# Protein changes in human DLD-1 colorectal cancer cells 48 h after miR-195-5p mimic transfection

DLD-1 colorectal cancer cells were transfected with a synthetic mimic of miR-195-5p and compared with cells given a control mimic, cel-miR-39-3p, a nematode microRNA with no human targets. Total protein was analysed 48 h later. miR-195-5p is a member of the miR-15/107 family and is often reduced in colorectal tumours. DLD-1 is microsatellite-unstable and carries mutant p53.

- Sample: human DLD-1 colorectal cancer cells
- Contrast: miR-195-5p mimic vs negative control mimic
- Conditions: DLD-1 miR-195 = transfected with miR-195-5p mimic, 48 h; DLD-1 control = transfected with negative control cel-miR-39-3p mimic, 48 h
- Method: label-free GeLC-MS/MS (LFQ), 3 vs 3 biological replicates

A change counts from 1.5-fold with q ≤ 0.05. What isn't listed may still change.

Of 2605 proteins tested, none was higher and 4 lower in “DLD-1 miR-195” than in “DLD-1 control”.

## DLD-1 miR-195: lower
gene_name	accession	fold_change	replicates_agreeing
PCLAF	Q15004	2.2x	3/3
TPX2	Q9ULW0	2.1x	3/3
RRM2	P31350	1.7x	3/3
SLC12A2	P55011	1.6x	3/3

The proteins that change are lower with the mimic. Three of them are linked to DNA replication or mitosis: PCLAF, TPX2 and RRM2. The fourth is the ion cotransporter SLC12A2.